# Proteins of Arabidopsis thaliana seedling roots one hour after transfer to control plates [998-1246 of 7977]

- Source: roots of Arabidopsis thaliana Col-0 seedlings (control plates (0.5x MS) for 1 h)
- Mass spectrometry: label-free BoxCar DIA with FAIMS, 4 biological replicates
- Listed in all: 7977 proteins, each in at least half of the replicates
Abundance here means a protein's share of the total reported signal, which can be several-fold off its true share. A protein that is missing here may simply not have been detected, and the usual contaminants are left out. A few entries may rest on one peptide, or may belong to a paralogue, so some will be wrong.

rank	gene name	description	abundance (%)	found in
998	PP2AA2	Serine/threonine-protein phosphatase 2A 65 kDa regulatory subunit A beta isoform	0.019	4/4
999	At1g22410	Class-II DAHP synthetase family protein	0.018	4/4
1000	CSN4	COP9 signalosome complex subunit 4	0.018	4/4
1001	FLA8	Fasciclin-like arabinogalactan protein 8	0.018	4/4
1002	At3g15200	Putative pentatricopeptide repeat-containing protein At3g15200	0.018	4/4
1003	PCNA	Proliferating cellular nuclear antigen 1	0.018	4/4
1004	At5g58490	NAD(P)-binding Rossmann-fold superfamily protein	0.018	4/4
1005	At1g51890	Probable LRR receptor-like protein kinase At1g51890	0.018	4/4
1006	ALDH6B2	Methylmalonate-semialdehyde dehydrogenase [acylating], mitochondrial	0.018	4/4
1007	At4g00090	Transducin/WD40 repeat-like superfamily protein	0.018	4/4
1008	ALDH2B7	Aldehyde dehydrogenase family 2 member B7, mitochondrial	0.018	4/4
1009	ACX3	Acyl-coenzyme A oxidase 3, peroxisomal	0.018	4/4
1010	At3g08943	ARM repeat superfamily protein	0.018	4/4
1011	At5g52420	transmembrane protein	0.018	4/4
1012	PAS2	Very-long-chain (3R)-3-hydroxyacyl-CoA dehydratase PASTICCINO 2	0.018	4/4
1013	AT1G34220.1	Regulator of Vps4 activity in the MVB pathway protein	0.018	4/4
1014	At2g40660	Nucleic acid-binding%2C OB-fold-like protein	0.018	4/4
1015	CYP21-4	Peptidyl-prolyl cis-trans isomerase CYP21-4	0.018	4/4
1016	AT2G46890	3-oxo-5-alpha-steroid 4-dehydrogenase (DUF1295)	0.018	4/4
1017	PBP2	PYK10-binding protein 2	0.018	4/4
1018	GSTU24	Glutathione S-transferase U24	0.018	4/4
1019	CYP51G1	Sterol 14-demethylase	0.018	4/4
1020	CYP71B11	Cytochrome P450 71B11	0.018	4/4
1021	LOX1	Linoleate 9S-lipoxygenase 1	0.018	4/4
1022	RPL18C	Large ribosomal subunit protein eL18x	0.018	4/4
1023	STR1	Thiosulfate/3-mercaptopyruvate sulfurtransferase 1, mitochondrial	0.018	4/4
1024	FKBP12	Peptidyl-prolyl cis-trans isomerase FKBP12	0.018	4/4
1025	AT5G05520.1	Outer membrane OMP85 family protein	0.018	4/4
1026	At3g23600	alpha/beta-Hydrolases superfamily protein	0.018	4/4
1027	ORP3A	Oxysterol-binding protein-related protein 3A	0.018	4/4
1028	GAD2	Glutamate decarboxylase 2	0.018	4/4
1029	KOR	Endoglucanase 25	0.018	4/4
1030	AT3G25820	terpene synthase-like sequence-1%2C8-cineole	0.018	4/4
1031	PDIL1-6	Protein disulfide isomerase-like 1-6	0.018	4/4
1032	NRPB5A	DNA-directed RNA polymerases II and IV subunit 5A	0.018	4/4
1033	AGO1	Protein argonaute 1	0.018	4/4
1034	EIF2B	Eukaryotic translation initiation factor 2 subunit beta	0.018	4/4
1035	ACLB-2	ATP-citrate synthase beta chain protein 2	0.018	4/4
1036	HSP70-2	Heat shock 70 kDa protein 2	0.018	4/4
1037	KTI1	Kunitz trypsin inhibitor 1	0.018	4/4
1038	NDB2	External alternative NAD(P)H-ubiquinone oxidoreductase B2, mitochondrial	0.018	4/4
1039	At4g17270	Putative MO25-like protein At4g17270	0.017	4/4
1040	At5g23250	Succinate--CoA ligase [ADP-forming] subunit alpha-2, mitochondrial	0.017	4/4
1041	GPX5	Probable glutathione peroxidase 5	0.017	4/4
1042	AT1G76140	Prolyl oligopeptidase family protein	0.017	4/4
1043	PMD1	Peroxisomal and mitochondrial division factor 1	0.017	4/4
1044	RPP1B	Large ribosomal subunit protein P1z	0.017	4/4
1045	AT4G17720.1	RNA-binding (RRM/RBD/RNP motifs) family protein	0.017	4/4
1046	PRF2	Profilin-2	0.017	4/4
1047	CYTB5-D	Cytochrome B5 isoform D	0.017	4/4
1048	HERK1	Receptor-like protein kinase HERK 1	0.017	4/4
1049	AT3G56130	biotin/lipoyl attachment domain-containing protein	0.017	4/4
1050	HSP90-6	Heat shock protein 90-6, mitochondrial	0.017	4/4
1051	At3g26760	NAD(P)-binding Rossmann-fold superfamily protein	0.017	4/4
1052	NDB1	External alternative NAD(P)H-ubiquinone oxidoreductase B1, mitochondrial	0.017	4/4
1053	At1g42960	inner membrane localized protein	0.017	4/4
1054	PTI12	PTI1-like tyrosine-protein kinase 2	0.017	4/4
1055	TUBB6	Tubulin beta-6 chain	0.017	4/4
1056	ITPK1	Inositol-tetrakisphosphate 1-kinase 1	0.017	4/4
1057	OEP24B	Outer envelope pore protein 24B, chloroplastic	0.017	4/4
1058	WIN1	Acetylornithine aminotransferase, chloroplastic/mitochondrial	0.017	4/4
1059	At3g01520	Universal stress protein A-like protein	0.017	4/4
1060	QCR7-1	Cytochrome b-c1 complex subunit 7-1, mitochondrial	0.017	4/4
1061	GSTU9	Glutathione S-transferase U9	0.017	4/4
1062	ABCG37	ABC transporter G family member 37	0.017	4/4
1063	AP1M2	AP-1 complex subunit mu-2	0.017	4/4
1064	AGD2	Probable aldo-keto reductase 2	0.017	4/4
1065	UGT78D2	Flavonol 3-O-glucosyltransferase	0.017	4/4
1066	PYR4	Dihydroorotase, mitochondrial	0.017	4/4
1067	At1g30230	Elongation factor 1-delta 1	0.017	4/4
1068	RPL7D	Large ribosomal subunit protein uL30w	0.017	4/4
1069	RPS25E	Small ribosomal subunit protein eS25w	0.017	4/4
1070	PATL4	Patellin-4	0.017	4/4
1071	AGD9	Probable ADP-ribosylation factor GTPase-activating protein AGD9	0.017	4/4
1072	WPP2	WPP domain-containing protein 2	0.017	4/4
1073	At5g53070	Ribosomal protein L9/RNase H1	0.017	4/4
1074	PTI11	PTI1-like tyrosine-protein kinase 1	0.017	4/4
1075	RABG3A	Ras-related protein RABG3a	0.017	4/4
1076	AT2G34040	Apoptosis inhibitory protein 5 (API5)	0.017	4/4
1077	RPN2	Dolichyl-diphosphooligosaccharide--protein glycosyltransferase subunit 2	0.017	4/4
1078	AT5G08060.1	furry	0.017	4/4
1079	AGT2	Alanine--glyoxylate aminotransferase 2 homolog 1, mitochondrial	0.017	4/4
1080	PYD1	Dihydropyrimidine dehydrogenase (NADP(+)), chloroplastic	0.017	4/4
1081	At1g47470	ECA1 gametogenesis family protein (DUF784)	0.017	4/4
1082	CYP20-3	Peptidyl-prolyl cis-trans isomerase CYP20-3, chloroplastic	0.017	4/4
1083	AT1G22510	E3 ubiquitin-protein ligase RNF170-like protein (DUF 1232)	0.017	4/4
1084	MPPalpha2	Probable mitochondrial-processing peptidase subunit alpha-2, chloroplastic/mitochondrial	0.017	4/4
1085	EIF2A	Eukaryotic translation initiation factor 2 subunit alpha	0.017	4/4
1086	CCT4	T-complex protein 1 subunit delta	0.017	4/4
1087	ABCC14	ABC transporter C family member 14	0.017	4/4
1088	UBC9/UBC10	SUMO-conjugating enzyme UBC9	0.017	4/4
1089	rbcL	Ribulose bisphosphate carboxylase large chain	0.017	4/4
1090	FD3	Ferredoxin-3, chloroplastic	0.017	4/4
1091	VHA-G2	V-type proton ATPase subunit G2	0.017	4/4
1092	RABC2A	Ras-related protein RABC2a	0.017	4/4
1093	RALFL22	Protein RALF-like 22	0.017	4/4
1094	STY46	Serine/threonine-protein kinase STY46	0.016	4/4
1095	At1g47710	Serpin-ZX	0.016	4/4
1096	RBP45B	Polyadenylate-binding protein RBP45B	0.016	4/4
1097	At1g55450	S-adenosyl-L-methionine-dependent methyltransferases superfamily protein	0.016	4/4
1098	At4g09520	Cofactor-independent phosphoglycerate mutase	0.016	4/4
1099	HSP90-4	Heat shock protein 90-4	0.016	4/4
1100	RTNLB4	Reticulon-like protein B4	0.016	4/4
1101	GEP	Probable glutamyl endopeptidase, chloroplastic	0.016	4/4
1102	AT1G66070	Translation initiation factor eIF3 subunit	0.016	4/4
1103	RPL17A	Large ribosomal subunit protein uL22z	0.016	4/4
1104	RPN3B	26S proteasome non-ATPase regulatory subunit 3 homolog B	0.016	4/4
1105	ACBP6	Acyl-CoA-binding domain-containing protein 6	0.016	4/4
1106	GAMMA-ADR	AP-1 complex subunit gamma-1	0.016	4/4
1107	VRN1	B3 domain-containing transcription factor VRN1	0.016	4/4
1108	RPS10B	Small ribosomal subunit protein eS10y	0.016	4/4
1109	RPL34B	Large ribosomal subunit protein eL34y	0.016	4/4
1110	UPL2	E3 ubiquitin-protein ligase UPL2	0.016	4/4
1111	PTP1	Protein-tyrosine-phosphatase PTP1	0.016	4/4
1112	SUR1	S-alkyl-thiohydroximate lyase SUR1	0.016	4/4
1113	AT4G38350.1	Patched family protein	0.016	4/4
1114	RPS20B	Small ribosomal subunit protein uS10y	0.016	4/4
1115	TET8	Tetraspanin-8	0.016	4/4
1116	GGAT1	Glutamate--glyoxylate aminotransferase 1	0.016	4/4
1117	AT3G07470	transmembrane protein%2C putative (Protein of unknown function%2C DUF538)	0.016	4/4
1118	UGE3	Bifunctional UDP-glucose 4-epimerase and UDP-xylose 4-epimerase 3	0.016	4/4
1119	RPL10C	Large ribosomal subunit protein uL16x	0.016	4/4
1120	psbD	Photosystem II D2 protein	0.016	4/4
1121	AT4G29260.1	HAD superfamily%2C subfamily IIIB acid phosphatase	0.016	4/4
1122	At1g76160	SKU5 similar 5	0.016	4/4
1123	RD21A	Cysteine proteinase RD21A	0.016	4/4
1124	At5g26710	Glutamate--tRNA ligase, cytoplasmic	0.016	4/4
1125	DIR20	Dirigent protein 20	0.016	4/4
1126	SBP1	Selenium-binding protein 1	0.016	4/4
1127	AOC4	Allene oxide cyclase 4, chloroplastic	0.016	4/4
1128	IMPA1	Importin subunit alpha-1	0.016	4/4
1129	GSTL3	Glutathione S-transferase L3	0.016	4/4
1130	AP17	AP-2 complex subunit sigma	0.016	4/4
1131	ABCB4	ABC transporter B family member 4	0.016	4/4
1132	At5g38830	Cysteine--tRNA ligase 2, cytoplasmic	0.016	4/4
1133	RPL14A	Large ribosomal subunit protein eL14z	0.016	4/4
1134	At1g01800	NAD(P)-binding Rossmann-fold superfamily protein	0.016	4/4
1135	At2g28430	zinc finger%2C C3HC4 type family protein	0.016	4/4
1136	GRXC4	Glutaredoxin-C4	0.016	4/4
1137	At4g35850	Pentatricopeptide repeat-containing protein At4g35850, mitochondrial	0.016	4/4
1138	AT1G70880.1	Polyketide cyclase/dehydrase and lipid transport superfamily protein	0.016	4/4
1139	PFD6	Prefoldin subunit 6	0.016	4/4
1140	AP3BA	AP3-complex subunit beta-A	0.016	4/4
1141	GLO1	Glycolate oxidase 1	0.016	4/4
1142	RSZ22	Serine/arginine-rich splicing factor RSZ22	0.016	4/4
1143	DHDPS2	4-hydroxy-tetrahydrodipicolinate synthase 2, chloroplastic	0.016	4/4
1144	At3g04600	Tryptophan--tRNA ligase, cytoplasmic	0.016	4/4
1145	PER44	Peroxidase 44	0.016	4/4
1146	At1g30720	Berberine bridge enzyme-like 10	0.016	4/4
1147	SDHAF2	Succinate dehydrogenase assembly factor 2, mitochondrial	0.016	4/4
1148	KDSB	3-deoxy-manno-octulosonate cytidylyltransferase, mitochondrial	0.016	4/4
1149	BASS1	Probable sodium/metabolite cotransporter BASS1, chloroplastic	0.016	2/4
1150	At4g29270	HAD superfamily%2C subfamily IIIB acid phosphatase	0.016	4/4
1151	At5g08300	Succinate--CoA ligase [ADP-forming] subunit alpha-1, mitochondrial	0.016	4/4
1152	KTI4	Kunitz trypsin inhibitor 4	0.016	4/4
1153	RPL39A	Large ribosomal subunit protein eL39z/eL39x	0.016	4/4
1154	MDAR3	Monodehydroascorbate reductase 3	0.016	4/4
1155	LYM2	LysM domain-containing GPI-anchored protein 2	0.016	4/4
1156	GGH2	Gamma-glutamyl hydrolase 2	0.016	4/4
1157	LHCB4.1	Chlorophyll a-b binding protein CP29.1, chloroplastic	0.016	4/4
1158	ARAC2	Rac-like GTP-binding protein ARAC2	0.016	4/4
1159	DJ1B	Protein DJ-1 homolog B	0.016	4/4
1160	At3g62530	ARM repeat superfamily protein	0.016	4/4
1161	BCA4	Beta carbonic anhydrase 4	0.016	4/4
1162	AT5G36210.1	alpha/beta-Hydrolases superfamily protein	0.016	4/4
1163	At5g02050	Mitochondrial glycoprotein family protein	0.016	4/4
1164	CFIS2	Pre-mRNA cleavage factor Im 25 kDa subunit 2	0.015	4/4
1165	RPL7C	Large ribosomal subunit protein uL30x	0.015	4/4
1166	UBC5/UBC4	Ubiquitin-conjugating enzyme E2 5	0.015	4/4
1167	SMT2	24-methylenesterol C-methyltransferase 2	0.015	4/4
1168	AT1G65270	ER membrane protein complex subunit-like protein	0.015	4/4
1169	ASD1	Alpha-L-arabinofuranosidase 1	0.015	4/4
1170	At4g28440	Uncharacterized protein At4g28440	0.015	4/4
1171	KAS1	3-oxoacyl-[acyl-carrier-protein] synthase I, chloroplastic	0.015	4/4
1172	NUDT1	Nudix hydrolase 1	0.015	4/4
1173	DIR5	Dirigent protein 5	0.015	4/4
1174	LYSA1	Diaminopimelate decarboxylase 1, chloroplastic	0.015	4/4
1175	GLB1	Nitrogen regulatory protein P-II homolog	0.015	4/4
1176	MVD1	Diphosphomevalonate decarboxylase MVD1, peroxisomal	0.015	4/4
1177	MKK2	Mitogen-activated protein kinase kinase 2	0.015	4/4
1178	At1g59960	NAD(P)-linked oxidoreductase superfamily protein	0.015	4/4
1179	TIF3F1	Eukaryotic translation initiation factor 3 subunit F	0.015	4/4
1180	At2g37690	phosphoribosylaminoimidazole carboxylase%2C putative / AIR carboxylase	0.015	4/4
1181	LIGB	Extradiol ring-cleavage dioxygenase	0.015	4/4
1182	At5g19860	transmembrane protein%2C putative (Protein of unknown function%2C DUF538)	0.015	4/4
1183	DGK3	Diacylglycerol kinase 3	0.015	4/4
1184	FPGS1	Folylpolyglutamate synthase	0.015	4/4
1185	PME2	Pectinesterase 2	0.015	4/4
1186	HMT-2	Homocysteine S-methyltransferase 2	0.015	4/4
1187	TRX5	Thioredoxin H5	0.015	4/4
1188	At3g48140	B12D protein	0.015	4/4
1189	At1g14960	Polyketide cyclase/dehydrase and lipid transport superfamily protein	0.015	4/4
1190	QPT	Nicotinate-nucleotide pyrophosphorylase [carboxylating], chloroplastic	0.015	4/4
1191	HOL3	Probable thiol methyltransferase 2	0.015	4/4
1192	SKP1A	SKP1-like protein 1A	0.015	4/4
1193	At1g65020	plasma protein	0.015	4/4
1194	PDS5C	Sister chromatid cohesion protein PDS5 homolog C	0.015	4/4
1195	IDH5	Isocitrate dehydrogenase [NAD] catalytic subunit 5, mitochondrial	0.015	4/4
1196	PEX11E	Peroxisomal membrane protein 11E	0.015	4/4
1197	AT4G37160.1	SKU5 similar 15	0.015	4/4
1198	EXL4	Protein EXORDIUM-like 4	0.015	4/4
1199	SEC24C	Protein transport protein SEC24 C	0.015	4/4
1200	At5g45510	Probable disease resistance protein At5g45510	0.015	4/4
1201	XPO1	Protein EXPORTIN 1A	0.015	4/4
1202	AT4G10750.1	Phosphoenolpyruvate carboxylase family protein	0.015	4/4
1203	RBP45C	Polyadenylate-binding protein RBP45C	0.015	4/4
1204	PDH-E1 ALPHA	Pyruvate dehydrogenase E1 component subunit alpha-3, chloroplastic	0.015	4/4
1205	RABD2C	Ras-related protein RABD2c	0.015	4/4
1206	At2g39270	Probable adenylate kinase 6, chloroplastic	0.015	4/4
1207	MUR1	GDP-mannose 4,6 dehydratase 2	0.015	4/4
1208	PRA1F2	PRA1 family protein F2	0.015	4/4
1209	MSRB5	Peptide methionine sulfoxide reductase B5	0.015	4/4
1210	AKHSDH1	Bifunctional aspartokinase/homoserine dehydrogenase 1, chloroplastic	0.015	4/4
1211	MPA1	Puromycin-sensitive aminopeptidase	0.015	4/4
1212	PSL5	Probable glucan 1,3-alpha-glucosidase	0.015	4/4
1213	SPDSYN2	Spermidine synthase 2	0.014	4/4
1214	ISPH	4-hydroxy-3-methylbut-2-enyl diphosphate reductase, chloroplastic	0.014	4/4
1215	CML50	Probable calcium-binding protein CML50	0.014	4/4
1216	At4g26870	Aspartate--tRNA ligase 1, cytoplasmic	0.014	4/4
1217	PPT1	Phosphoenolpyruvate/phosphate translocator 1, chloroplastic	0.014	4/4
1218	SAR1A	Small COPII coat GTPase SAR1A	0.014	4/4
1219	AT4G20440	small nuclear ribonucleoprotein associated protein B	0.014	4/4
1220	TWN2	Valine--tRNA ligase, mitochondrial 1	0.014	4/4
1221	OMT1	Flavone 3'-O-methyltransferase 1	0.014	4/4
1222	UGD2	UDP-glucose 6-dehydrogenase 2	0.014	4/4
1223	AK1	Aspartokinase 1, chloroplastic	0.014	4/4
1224	TIF3H1	Eukaryotic translation initiation factor 3 subunit H	0.014	4/4
1225	At5g55070	Dihydrolipoyllysine-residue succinyltransferase component of 2-oxoglutarate dehydrogenase complex 1, mitochondrial	0.014	4/4
1226	At5g47540	Putative MO25-like protein At5g47540	0.014	4/4
1227	At5g06290	2-Cys peroxiredoxin BAS1-like, chloroplastic	0.014	4/4
1228	AT3G01790	Ribosomal protein L13 family protein	0.014	4/4
1229	VSR7	Vacuolar-sorting receptor 7	0.014	4/4
1230	LHCB1.3	Chlorophyll a-b binding protein 1, chloroplastic	0.014	4/4
1231	PHOS32	Universal stress protein PHOS32	0.014	4/4
1232	RAD23D	Ubiquitin receptor RAD23d	0.014	4/4
1233	GLP1	Germin-like protein subfamily T member 1	0.014	4/4
1234	SYNC1	Asparagine--tRNA ligase, cytoplasmic 1	0.014	4/4
1235	SWAP1	SUPPRESSOR-OF-WHITE-APRICOT/SURP RNA-binding domain containing protein 1	0.014	4/4
1236	DRG1	Developmentally-regulated G-protein 1	0.014	4/4
1237	GLCNAC1PUT1	UDP-N-acetylglucosamine diphosphorylase 1	0.014	4/4
1238	CYS6	Cysteine proteinase inhibitor 6	0.014	4/4
1239	AT1G65820	microsomal glutathione s-transferase	0.014	4/4
1240	RPL28A	Large ribosomal subunit protein eL28z	0.014	4/4
1241	FER1	Ferritin-1, chloroplastic	0.014	4/4
1242	TOM6	Mitochondrial import receptor subunit TOM6 homolog	0.014	4/4
1243	USP	UDP-sugar pyrophosphorylase	0.014	4/4
1244	MDAR4	Monodehydroascorbate reductase 4, peroxisomal	0.014	4/4
1245	HAM2	Histone acetyltransferase of the MYST family 2	0.014	4/4
1246	UGT72B1	UDP-glycosyltransferase 72B1	0.014	4/4